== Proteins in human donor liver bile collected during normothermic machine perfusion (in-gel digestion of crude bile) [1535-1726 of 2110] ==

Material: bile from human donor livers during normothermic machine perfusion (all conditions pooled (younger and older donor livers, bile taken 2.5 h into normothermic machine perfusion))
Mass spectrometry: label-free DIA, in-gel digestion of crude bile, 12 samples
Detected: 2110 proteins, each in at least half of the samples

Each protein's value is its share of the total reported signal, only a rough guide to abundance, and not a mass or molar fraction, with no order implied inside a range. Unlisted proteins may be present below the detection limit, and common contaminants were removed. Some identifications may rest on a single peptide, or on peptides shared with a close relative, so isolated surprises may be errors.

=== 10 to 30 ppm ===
ACADSB – Short/branched chain specific acyl-CoA dehydrogenase, mitochondrial
ADCY2 – Adenylate cyclase type 2
AMPD2 – AMP deaminase 2
ANXA11 – Annexin A11
AOC3 – Amine oxidase [copper-containing] 3
AP1S1 – AP-1 complex subunit sigma-1A
APOL1 – Apolipoprotein L1
APP – Amyloid-beta precursor protein
ARL1 – ADP-ribosylation factor-like protein 1
ATP2A2 – Sarcoplasmic/endoplasmic reticulum calcium ATPase 2
B4GAT1 – Beta-1,4-glucuronyltransferase 1
BST1 – ADP-ribosyl cyclase/cyclic ADP-ribose hydrolase 2
C2orf72 – Uncharacterized protein C2orf72
CARM1 – Histone-arginine methyltransferase CARM1
CCDC25 – Coiled-coil domain-containing protein 25
CEMIP2 – Cell surface hyaluronidase CEMIP2
CIAO2A – Cytosolic iron-sulfur assembly component 2A
CLIP1 – CAP-Gly domain-containing linker protein 1
CLPP – ATP-dependent Clp protease proteolytic subunit, mitochondrial
CLSTN1 – Calsyntenin-1
CNDP1 – Beta-Ala-His dipeptidase
CNN2 – Calponin-2
CNTFR – Ciliary neurotrophic factor receptor subunit alpha
COLGALT1 – Procollagen galactosyltransferase 1
COPB1 – Coatomer subunit beta
COPS7B – COP9 signalosome complex subunit 7b
CPE – Carboxypeptidase E
CRK – Adapter molecule crk
CRLF3 – Cytokine receptor-like factor 3
CSK – Tyrosine-protein kinase CSK
CUL4A – Cullin-4A
DAD1 – Dolichyl-diphosphooligosaccharide--protein glycosyltransferase subunit DAD1
DCTN1 – Dynactin subunit 1
DDC – Aromatic-L-amino-acid decarboxylase
DDX5 – Probable ATP-dependent RNA helicase DDX5
DHRS11 – Dehydrogenase/reductase SDR family member 11
DNAJA2 – DnaJ homolog subfamily A member 2
DNAJB1 – DnaJ homolog subfamily B member 1
DNAJB2 – DnaJ homolog subfamily B member 2
DYNC1H1 – Cytoplasmic dynein 1 heavy chain 1
EEA1 – Early endosome antigen 1
EFHD2 – EF-hand domain-containing protein D2
EFR3A – Protein EFR3 homolog A
EHD2 – EH domain-containing protein 2
EIF2S2 – Eukaryotic translation initiation factor 2 subunit 2
EIF3A – Eukaryotic translation initiation factor 3 subunit A
EIF3E – Eukaryotic translation initiation factor 3 subunit E
EIF3I – Eukaryotic translation initiation factor 3 subunit I
ELOB – Elongin-B
ENTPD5 – Nucleoside diphosphate phosphatase ENTPD5
EPCAM – Epithelial cell adhesion molecule
ERG28 – Ergosterol biosynthetic protein 28 homolog
ERLIN2 – Erlin-2
EXOC3L4 – Exocyst complex component 3-like protein 4
FAM234A – Protein FAM234A
FGFR4 – Fibroblast growth factor receptor 4
FGGY – FGGY carbohydrate kinase domain-containing protein
FKBP2 – Peptidyl-prolyl cis-trans isomerase FKBP2
FKBP5 – Peptidyl-prolyl cis-trans isomerase FKBP5
FLRT3 – Leucine-rich repeat transmembrane protein FLRT3
FUS – RNA-binding protein FUS
GATM – Glycine amidinotransferase, mitochondrial
GK – Glycerol kinase
GLB1 – Beta-galactosidase
GLTPD2 – Glycolipid transfer protein domain-containing protein 2
GNPNAT1 – Glucosamine 6-phosphate N-acetyltransferase
GOLM1 – Golgi membrane protein 1
GPHN – Gephyrin
GSDMA – Gasdermin-A
GSPT1 – Eukaryotic peptide chain release factor GTP-binding subunit ERF3A
GUK1 – Guanylate kinase
HEPACAM – Hepatic and glial cell adhesion molecule
HGS – Hepatocyte growth factor-regulated tyrosine kinase substrate
HMOX1 – Heme oxygenase 1
HNRNPH3 – Heterogeneous nuclear ribonucleoprotein H3
HSD17B10 – 3-hydroxyacyl-CoA dehydrogenase type-2
HSD17B8 – (3R)-3-hydroxyacyl-CoA dehydrogenase
HTATIP2 – Protein HTATIP2
HUWE1 – E3 ubiquitin-protein ligase HUWE1
IGFBP3 – Insulin-like growth factor-binding protein 3
IGHV3-74 – Immunoglobulin heavy variable 3-74
IGHV4-28 – Immunoglobulin heavy variable 4-28
IGKV6-21 – Immunoglobulin kappa variable 6-21
IGKV6D-21/IGKV6D-41 – Immunoglobulin kappa variable 6D-21
IGLV3-9 – Immunoglobulin lambda variable 3-9
IMMT – MICOS complex subunit MIC60
IPO5 – Importin-5
ITGAV – Integrin alpha-V
KATNA1/KATNAL1 – Katanin p60 ATPase-containing subunit A1
KTN1 – Kinectin
LILRA3 – Leukocyte immunoglobulin-like receptor subfamily A member 3
LIPC – Hepatic triacylglycerol lipase
LYN – Tyrosine-protein kinase Lyn
LYPLA2 – Acyl-protein thioesterase 2
MAN1B1 – Endoplasmic reticulum mannosyl-oligosaccharide 1,2-alpha-mannosidase
MANBA – Beta-mannosidase
MASP2 – Mannan-binding lectin serine protease 2
MEMO1 – Protein MEMO1
MINPP1 – Multiple inositol polyphosphate phosphatase 1
MMP2 – 72 kDa type IV collagenase
MPDU1 – Mannose-P-dolichol utilization defect 1 protein
MUC3A – Mucin-3A
MYL12B/MYL12A – Myosin regulatory light chain 12B
NDUFS3 – NADH dehydrogenase [ubiquinone] iron-sulfur protein 3, mitochondrial
NDUFV1 – NADH dehydrogenase [ubiquinone] flavoprotein 1, mitochondrial
NIBAN2 – Protein Niban 2
NLN – Neurolysin, mitochondrial
NRDC – Nardilysin
NUDT16 – U8 snoRNA-decapping enzyme
NUDT2 – Bis(5'-nucleosyl)-tetraphosphatase [asymmetrical]
NUDT21 – Cleavage and polyadenylation specificity factor subunit 5
PALM3 – Paralemmin-3
PARVB – Beta-parvin
PDGFD – Platelet-derived growth factor D
PGC – Gastricsin
PGLYRP1 – Peptidoglycan recognition protein 1
PGM2L1 – Glucose 1,6-bisphosphate synthase
PIN4 – Peptidyl-prolyl cis-trans isomerase NIMA-interacting 4
PLBD2 – Putative phospholipase B-like 2
PLIN3 – Perilipin-3
PLOD1 – Procollagen-lysine,2-oxoglutarate 5-dioxygenase 1
PMVK – Phosphomevalonate kinase
PPL – Periplakin
PREP – Prolyl endopeptidase
PRPF19 – Pre-mRNA-processing factor 19
PSPH – Phosphoserine phosphatase
PTP4A2 – Protein tyrosine phosphatase type IVA 2
PURA – Transcriptional activator protein Pur-alpha
PXDN – Peroxidasin homolog
RAB5B – Ras-related protein Rab-5B
RAD23B – UV excision repair protein RAD23 homolog B
RARS1 – Arginine--tRNA ligase, cytoplasmic
RBBP4 – Histone-binding protein RBBP4
RBM25 – RNA-binding protein 25
RHAG – Ammonium transporter Rh type A
RNASE4 – Ribonuclease 4
RP2 – Protein XRP2
RPE – Ribulose-phosphate 3-epimerase
RPL6 – Large ribosomal subunit protein eL6
RPL7 – Large ribosomal subunit protein uL30
RPN2 – Dolichyl-diphosphooligosaccharide--protein glycosyltransferase subunit 2
RPS17 – Small ribosomal subunit protein eS17
RPS28 – Small ribosomal subunit protein eS28
RPS5 – Small ribosomal subunit protein uS7
RPS8 – Small ribosomal subunit protein eS8
SAA2 – Serum amyloid A-2 protein
SAE1 – SUMO-activating enzyme subunit 1
SBNO2 – Protein strawberry notch homolog 2
SCLY – Selenocysteine lyase
SDSL – Serine dehydratase-like
SEC61A1 – Protein transport protein Sec61 subunit alpha isoform 1
SEMA4G – Semaphorin-4G
SLC19A3 – Thiamine transporter 2
SLC22A9 – Organic anion transporter 7
SLC39A14 – Metal cation symporter ZIP14
SLC44A2 – Choline transporter-like protein 2
SLC5A1 – Sodium/glucose cotransporter 1
SLC6A1 – Sodium- and chloride-dependent GABA transporter 1
SLK – STE20-like serine/threonine-protein kinase
SMOC1 – SPARC-related modular calcium-binding protein 1
SNRPE – Small nuclear ribonucleoprotein E
SNTB1 – Beta-1-syntrophin
SORBS2 – Sorbin and SH3 domain-containing protein 2
SPRYD4 – SPRY domain-containing protein 4
SQOR – Sulfide:quinone oxidoreductase, mitochondrial
SRRT – Serrate RNA effector molecule homolog
SRSF6 – Serine/arginine-rich splicing factor 6
STBD1 – Starch-binding domain-containing protein 1
STK26 – Serine/threonine-protein kinase 26
STOML2 – Stomatin-like protein 2, mitochondrial
SULT1A2 – Sulfotransferase 1A2
SUMO1 – Small ubiquitin-related modifier 1
TARDBP – TAR DNA-binding protein 43
THBS2 – Thrombospondin-2
TMED9 – Transmembrane emp24 domain-containing protein 9
TNKS1BP1 – 182 kDa tankyrase-1-binding protein
TPM2 – Tropomyosin beta chain
TSKU – Tsukushi
TUBB2A – Tubulin beta-2A chain
TUT4 – Terminal uridylyltransferase 4
TWF2 – Twinfilin-2
UAP1 – UDP-N-acetylhexosamine pyrophosphorylase
UFL1 – E3 UFM1-protein ligase 1
UPF1 – Regulator of nonsense transcripts 1
UQCRC2 – Cytochrome b-c1 complex subunit 2, mitochondrial
USO1 – General vesicular transport factor p115
USP47 – Ubiquitin carboxyl-terminal hydrolase 47
VCAN – Versican core protein
VPS26A – Vacuolar protein sorting-associated protein 26A
VPS36 – Vacuolar protein-sorting-associated protein 36
VWA3B – von Willebrand factor A domain-containing protein 3B
XPOT – Exportin-T